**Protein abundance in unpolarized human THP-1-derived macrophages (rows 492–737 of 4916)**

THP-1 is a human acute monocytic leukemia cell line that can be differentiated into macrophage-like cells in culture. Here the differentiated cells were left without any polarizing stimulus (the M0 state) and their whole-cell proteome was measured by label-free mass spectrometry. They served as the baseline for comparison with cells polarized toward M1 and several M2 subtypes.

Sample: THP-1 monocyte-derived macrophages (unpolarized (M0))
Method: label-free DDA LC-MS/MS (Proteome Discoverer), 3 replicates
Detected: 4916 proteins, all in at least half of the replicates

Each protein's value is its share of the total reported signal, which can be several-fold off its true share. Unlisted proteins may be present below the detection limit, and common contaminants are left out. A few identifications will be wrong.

symbol	accession	protein name	amount (%)
FARSB	Q9NSD9	Phenylalanine--tRNA ligase beta subunit	0.036
RPL9	P32969	Large ribosomal subunit protein uL6	0.036
PRDX4	Q13162	Peroxiredoxin-4	0.036
ANP32B	Q92688	Acidic leucine-rich nuclear phosphoprotein 32 family member B	0.036
MTPN	P58546	Myotrophin	0.036
IPO7	O95373	Importin-7	0.036
KARS1	Q15046	Lysine--tRNA ligase	0.036
SUPT16H	Q9Y5B9	FACT complex subunit SPT16	0.036
MICAL1	Q8TDZ2	[F-actin]-monooxygenase MICAL1	0.036
PSMD13	Q9UNM6	26S proteasome non-ATPase regulatory subunit 13	0.036
RAB14	P61106	Ras-related protein Rab-14	0.036
HUWE1	Q7Z6Z7	E3 ubiquitin-protein ligase HUWE1	0.036
SRSF3	P84103	Serine/arginine-rich splicing factor 3	0.035
APBB1IP	Q7Z5R6	Amyloid beta A4 precursor protein-binding family B member 1-interacting protein	0.035
PUF60	Q9UHX1	Poly(U)-binding-splicing factor PUF60	0.035
ACO2	Q99798	Aconitate hydratase, mitochondrial	0.035
ILF2	Q12905	Interleukin enhancer-binding factor 2	0.035
RBBP7	Q16576	Histone-binding protein RBBP7	0.035
PPA2	Q9H2U2	Inorganic pyrophosphatase 2, mitochondrial	0.035
S100A6	P06703	Protein S100-A6	0.035
GRN	P28799	Progranulin	0.035
SF3A1	Q15459	Splicing factor 3A subunit 1	0.035
USO1	O60763	General vesicular transport factor p115	0.035
PSMC1	P62191	26S proteasome regulatory subunit 4	0.035
CHD4	Q14839	Chromodomain-helicase-DNA-binding protein 4	0.035
SERPINH1	P50454	Serpin H1	0.035
PRMT1	Q99873	Protein arginine N-methyltransferase 1	0.035
DOCK10	Q96BY6	Dedicator of cytokinesis protein 10	0.035
PSMA5	P28066	Proteasome subunit alpha type-5	0.035
COX4I1	P13073	Cytochrome c oxidase subunit 4 isoform 1, mitochondrial	0.035
ECH1	Q13011	Delta(3,5)-Delta(2,4)-dienoyl-CoA isomerase, mitochondrial	0.035
DNM2	P50570	Dynamin-2	0.035
HLA-A	P04439	HLA class I histocompatibility antigen, A alpha chain	0.035
RPL19	P84098	Large ribosomal subunit protein eL19	0.035
ARL8B	Q9NVJ2	ADP-ribosylation factor-like protein 8B	0.035
RPL28	P46779	Large ribosomal subunit protein eL28	0.034
G3BP1	Q13283	Ras GTPase-activating protein-binding protein 1	0.034
ACADVL	P49748	Very long-chain specific acyl-CoA dehydrogenase, mitochondrial	0.034
CCAR2	Q8N163	Cell cycle and apoptosis regulator protein 2	0.034
PREP	P48147	Prolyl endopeptidase	0.034
GFPT1	Q06210	Glutamine--fructose-6-phosphate aminotransferase [isomerizing] 1	0.034
EFHD2	Q96C19	EF-hand domain-containing protein D2	0.034
RPL35	P42766	Large ribosomal subunit protein uL29	0.034
TXNL1	O43396	Thioredoxin-like protein 1	0.034
ROCK2	O75116	Rho-associated protein kinase 2	0.034
DDT	P30046	D-dopachrome decarboxylase	0.034
PSMD11	O00231	26S proteasome non-ATPase regulatory subunit 11	0.034
PSMC3	P17980	26S proteasome regulatory subunit 6A	0.034
MCM3	P25205	DNA replication licensing factor MCM3	0.034
TBCA	O75347	Tubulin-specific chaperone A	0.033
HNRNPDL	O14979	Heterogeneous nuclear ribonucleoprotein D-like	0.033
PSMC4	P43686	26S proteasome regulatory subunit 6B	0.033
RBM14	Q96PK6	RNA-binding protein 14	0.033
RUVBL1	Q9Y265	RuvB-like 1	0.033
UBE2V1	Q13404	Ubiquitin-conjugating enzyme E2 variant 1	0.033
DPYSL2	Q16555	Dihydropyrimidinase-related protein 2	0.033
PPP1CA	P62136	Serine/threonine-protein phosphatase PP1-alpha catalytic subunit	0.033
TXNRD1	Q16881	Thioredoxin reductase 1, cytoplasmic	0.033
NUP210	Q8TEM1	Nuclear pore membrane glycoprotein 210	0.033
RAB2A	P61019	Ras-related protein Rab-2A	0.033
GSR	P00390	Glutathione reductase, mitochondrial	0.032
USP7	Q93009	Ubiquitin carboxyl-terminal hydrolase 7	0.032
OPLAH	O14841	5-oxoprolinase	0.032
PGLS	O95336	6-phosphogluconolactonase	0.032
EIF3C	Q99613	Eukaryotic translation initiation factor 3 subunit C	0.032
ADAR	P55265	Double-stranded RNA-specific adenosine deaminase	0.032
LRRFIP1	Q32MZ4	Leucine-rich repeat flightless-interacting protein 1	0.032
PSMB1	P20618	Proteasome subunit beta type-1	0.032
HARS1	P12081	Histidine--tRNA ligase, cytoplasmic	0.032
EIF2S2	P20042	Eukaryotic translation initiation factor 2 subunit 2	0.031
LGALS3	P17931	Galectin-3	0.031
CUL2	Q13617	Cullin-2	0.031
SAFB2	Q14151	Scaffold attachment factor B2	0.031
SLC3A2	P08195	Amino acid transporter heavy chain SLC3A2	0.031
SRSF2	Q01130	Serine/arginine-rich splicing factor 2	0.031
PPA1	Q15181	Inorganic pyrophosphatase	0.031
ABRACL	Q9P1F3	Costars family protein ABRACL	0.031
PSMC5	P62195	26S proteasome regulatory subunit 8	0.031
LMNB2	Q03252	Lamin-B2	0.031
RPS28	P62857	Small ribosomal subunit protein eS28	0.031
MCM4	P33991	DNA replication licensing factor MCM4	0.031
EFTUD2	Q15029	116 kDa U5 small nuclear ribonucleoprotein component	0.031
BSG	P35613	Basigin	0.031
CORO1C	Q9ULV4	Coronin-1C	0.031
RPL38	P63173	Large ribosomal subunit protein eL38	0.031
POR	P16435	NADPH--cytochrome P450 reductase	0.031
ARHGAP1	Q07960	Rho GTPase-activating protein 1	0.031
CCAR1	Q8IX12	Cell division cycle and apoptosis regulator protein 1	0.03
KIF5B	P33176	Kinesin-1 heavy chain	0.03
MNDA	P41218	Myeloid cell nuclear differentiation antigen	0.03
H1-0	P07305	Histone H1.0	0.03
KHDRBS1	Q07666	KH domain-containing, RNA-binding, signal transduction-associated protein 1	0.03
HDLBP	Q00341	Vigilin	0.03
PSMD3	O43242	26S proteasome non-ATPase regulatory subunit 3	0.03
PPIH	O43447	Peptidyl-prolyl cis-trans isomerase H	0.03
PLEK	P08567	Pleckstrin	0.03
HSPA1B	P0DMV9	Heat shock 70 kDa protein 1B	0.03
RAB11B	Q15907	Ras-related protein Rab-11B	0.03
AP2A1	O95782	AP-2 complex subunit alpha-1	0.03
SYK	P43405	Tyrosine-protein kinase SYK	0.029
RPA1	P27694	Replication protein A 70 kDa DNA-binding subunit	0.029
MCM6	Q14566	DNA replication licensing factor MCM6	0.029
NAPA	P54920	Alpha-soluble NSF attachment protein	0.029
UGP2	Q16851	UTP--glucose-1-phosphate uridylyltransferase	0.029
EIF4G2	P78344	Eukaryotic translation initiation factor 4 gamma 2	0.029
CYC1	P08574	Cytochrome c1, heme protein, mitochondrial	0.029
CYCS	P99999	Cytochrome c	0.029
PSMA3	P25788	Proteasome subunit alpha type-3	0.029
CYB5R3	P00387	NADH-cytochrome b5 reductase 3	0.029
ITGB1	P05556	Integrin beta-1	0.029
TMED10	P49755	Transmembrane emp24 domain-containing protein 10	0.029
UPF1	Q92900	Regulator of nonsense transcripts 1	0.029
SNX2	O60749	Sorting nexin-2	0.029
CLTA	P09496	Clathrin light chain A	0.029
RHOG	P84095	Rho-related GTP-binding protein RhoG	0.029
TOP2B	Q02880	DNA topoisomerase 2-beta	0.029
EML4	Q9HC35	Echinoderm microtubule-associated protein-like 4	0.028
ACTBL2	Q562R1	Beta-actin-like protein 2	0.028
PPP2CB	P62714	Serine/threonine-protein phosphatase 2A catalytic subunit beta isoform	0.028
FBP1	P09467	Fructose-1,6-bisphosphatase 1	0.028
STK10	O94804	Serine/threonine-protein kinase 10	0.028
HNRNPUL1	Q9BUJ2	Heterogeneous nuclear ribonucleoprotein U-like protein 1	0.028
CAPN1	P07384	Calpain-1 catalytic subunit	0.028
CSRP1	P21291	Cysteine and glycine-rich protein 1	0.028
SEC63	Q9UGP8	Translocation protein SEC63 homolog	0.028
CBX3	Q13185	Chromobox protein homolog 3	0.028
MCM7	P33993	DNA replication licensing factor MCM7	0.028
PRPF19	Q9UMS4	Pre-mRNA-processing factor 19	0.028
DDX46	Q7L014	Probable ATP-dependent RNA helicase DDX46	0.028
SLC25A1	P53007	Tricarboxylate transport protein, mitochondrial	0.028
CDC5L	Q99459	Cell division cycle 5-like protein	0.028
ALCAM	Q13740	CD166 antigen	0.028
TMPO	P42166	Lamina-associated polypeptide 2, isoform alpha	0.028
GRB2	P62993	Growth factor receptor-bound protein 2	0.028
RPS24	P62847	Small ribosomal subunit protein eS24	0.028
TWF2	Q6IBS0	Twinfilin-2	0.027
PSMD4	P55036	26S proteasome non-ATPase regulatory subunit 4	0.027
FDPS	P14324	Farnesyl pyrophosphate synthase	0.027
DBNL	Q9UJU6	Drebrin-like protein	0.027
CLIC4	Q9Y696	Chloride intracellular channel protein 4	0.027
MCM5	P33992	DNA replication licensing factor MCM5	0.027
PSPC1	Q8WXF1	Paraspeckle component 1	0.027
PSMD12	O00232	26S proteasome non-ATPase regulatory subunit 12	0.027
PRDX5	P30044	Peroxiredoxin-5, mitochondrial	0.027
IKBKG	Q9Y6K9	NF-kappa-B essential modulator	0.027
LGALS9	O00182	Galectin-9	0.027
SMARCA5	O60264	SWI/SNF-related matrix-associated actin-dependent regulator of chromatin subfamily A member 5	0.027
ELAVL1	Q15717	ELAV-like protein 1	0.027
SEC31A	O94979	Protein transport protein Sec31A	0.027
SNRPD3	P62318	Small nuclear ribonucleoprotein Sm D3	0.027
INPPL1	O15357	Phosphatidylinositol 3,4,5-trisphosphate 5-phosphatase 2	0.027
NCKAP1L	P55160	Nck-associated protein 1-like	0.027
SSRP1	Q08945	FACT complex subunit SSRP1	0.027
CNOT1	A5YKK6	CCR4-NOT transcription complex subunit 1	0.027
MAPRE1	Q15691	Microtubule-associated protein RP/EB family member 1	0.027
VAMP8	Q9BV40	Vesicle-associated membrane protein 8	0.027
NAMPT	P43490	Nicotinamide phosphoribosyltransferase	0.027
HINT1	P49773	Adenosine 5'-monophosphoramidase HINT1	0.027
SCARB2	Q14108	Lysosome membrane protein 2	0.027
ASS1	P00966	Argininosuccinate synthase	0.027
PSMB8	P28062	Proteasome subunit beta type-8	0.027
CKAP5	Q14008	Cytoskeleton-associated protein 5	0.027
APRT	P07741	Adenine phosphoribosyltransferase	0.027
ALDH9A1	P49189	4-trimethylaminobutyraldehyde dehydrogenase	0.026
ETFB	P38117	Electron transfer flavoprotein subunit beta	0.026
LUC7L2	Q9Y383	Putative RNA-binding protein Luc7-like 2	0.026
NAPRT	Q6XQN6	Nicotinate phosphoribosyltransferase	0.026
UBE2N	P61088	Ubiquitin-conjugating enzyme E2 N	0.026
SGTA	O43765	Small glutamine-rich tetratricopeptide repeat-containing protein alpha	0.026
CDV3	Q9UKY7	Protein CDV3 homolog	0.026
SERPINB8	P50452	Serpin B8	0.026
SRRM2	Q9UQ35	Serine/arginine repetitive matrix protein 2	0.026
RAD23B	P54727	UV excision repair protein RAD23 homolog B	0.026
RNASET2	O00584	Ribonuclease T2	0.026
RALY	Q9UKM9	RNA-binding protein Raly	0.026
HPCAL1	P37235	Hippocalcin-like protein 1	0.026
TNPO1	Q92973	Transportin-1	0.026
PPCS	Q9HAB8	Phosphopantothenate--cysteine ligase	0.026
TOR1AIP1	Q5JTV8	Torsin-1A-interacting protein 1	0.026
IGF2BP2	Q9Y6M1	Insulin-like growth factor 2 mRNA-binding protein 2	0.026
RANBP2	P49792	E3 SUMO-protein ligase RanBP2	0.026
MVP	Q14764	Major vault protein	0.026
SRPRA	P08240	Signal recognition particle receptor subunit alpha	0.026
ECI1	P42126	Enoyl-CoA delta isomerase 1, mitochondrial	0.026
UBR4	Q5T4S7	E3 ubiquitin-protein ligase UBR4	0.025
H2BC20P	Q6DN03	Putative histone H2B type 2-C	0.025
GDF15	Q99988	Growth/differentiation factor 15	0.025
ECHS1	P30084	Enoyl-CoA hydratase, mitochondrial	0.025
ESD	P10768	S-formylglutathione hydrolase	0.025
MMP14	P50281	Matrix metalloproteinase-14	0.025
PFKL	P17858	ATP-dependent 6-phosphofructokinase, liver type	0.025
ETF1	P62495	Eukaryotic peptide chain release factor subunit 1	0.025
SRRT	Q9BXP5	Serrate RNA effector molecule homolog	0.025
ALYREF	Q86V81	THO complex subunit 4	0.025
BCLAF1	Q9NYF8	Bcl-2-associated transcription factor 1	0.025
TRAP1	Q12931	Heat shock protein 75 kDa, mitochondrial	0.025
HSD17B12	Q53GQ0	Very-long-chain 3-oxoacyl-CoA reductase	0.025
COLGALT1	Q8NBJ5	Procollagen galactosyltransferase 1	0.025
OGDH	Q02218	2-oxoglutarate dehydrogenase complex component E1	0.025
STXBP2	Q15833	Syntaxin-binding protein 2	0.025
BZW1	Q7L1Q6	eIF5-mimic protein 2	0.025
CMPK1	P30085	UMP-CMP kinase	0.025
CALU	O43852	Calumenin	0.025
HSD17B10	Q99714	3-hydroxyacyl-CoA dehydrogenase type-2	0.025
COX5B	P10606	Cytochrome c oxidase subunit 5B, mitochondrial	0.025
SUN2	Q9UH99	SUN domain-containing protein 2	0.025
BUB3	O43684	Mitotic checkpoint protein BUB3	0.025
PYCARD	Q9ULZ3	Apoptosis-associated speck-like protein containing a CARD	0.025
PSMD6	Q15008	26S proteasome non-ATPase regulatory subunit 6	0.024
ATP1B3	P54709	Sodium/potassium-transporting ATPase subunit beta-3	0.024
MTA2	O94776	Metastasis-associated protein MTA2	0.024
DYNLL1	P63167	Dynein light chain 1, cytoplasmic	0.024
PSMA4	P25789	Proteasome subunit alpha type-4	0.024
ME2	P23368	NAD-dependent malic enzyme, mitochondrial	0.024
MYO6	Q9UM54	Unconventional myosin-VI	0.024
RPLP1	P05386	Large ribosomal subunit protein P1	0.024
PHB2	Q99623	Prohibitin-2	0.024
USP47	Q96K76	Ubiquitin carboxyl-terminal hydrolase 47	0.024
CTSS	P25774	Cathepsin S	0.024
ACSL1	P33121	Long-chain-fatty-acid--CoA ligase 1	0.024
CNN2	Q99439	Calponin-2	0.024
EIF4H	Q15056	Eukaryotic translation initiation factor 4H	0.024
HNRNPUL2	Q1KMD3	Heterogeneous nuclear ribonucleoprotein U-like protein 2	0.024
CD63	P08962	CD63 antigen	0.024
SFXN3	Q9BWM7	Sideroflexin-3	0.024
CNPY3	Q9BT09	Protein canopy homolog 3	0.024
NUTF2	P61970	Nuclear transport factor 2	0.024
BANF1	O75531	Barrier-to-autointegration factor	0.024
MCM2	P49736	DNA replication licensing factor MCM2	0.024
GSPT1	P15170	Eukaryotic peptide chain release factor GTP-binding subunit ERF3A	0.024
CHCHD3	Q9NX63	MICOS complex subunit MIC19	0.024
GMPS	P49915	GMP synthase [glutamine-hydrolyzing]	0.023
RPS15	P62841	Small ribosomal subunit protein uS19	0.023
EIF3L	Q9Y262	Eukaryotic translation initiation factor 3 subunit L	0.023
SF3A3	Q12874	Splicing factor 3A subunit 3	0.023
SARS1	P49591	Serine--tRNA ligase, cytoplasmic	0.023
RANGAP1	P46060	Ran GTPase-activating protein 1	0.023
EIF3E	P60228	Eukaryotic translation initiation factor 3 subunit E	0.023
PSMA2	P25787	Proteasome subunit alpha type-2	0.023
ARHGAP45	Q92619	Rho GTPase-activating protein 45	0.023
NOMO2	Q5JPE7	BOS complex subunit NOMO2	0.023
EIF3M	Q7L2H7	Eukaryotic translation initiation factor 3 subunit M	0.023
THRAP3	Q9Y2W1	Thyroid hormone receptor-associated protein 3	0.023
MAN2B1	O00754	Lysosomal alpha-mannosidase	0.023
HGS	O14964	Hepatocyte growth factor-regulated tyrosine kinase substrate	0.023
PSMB2	P49721	Proteasome subunit beta type-2	0.023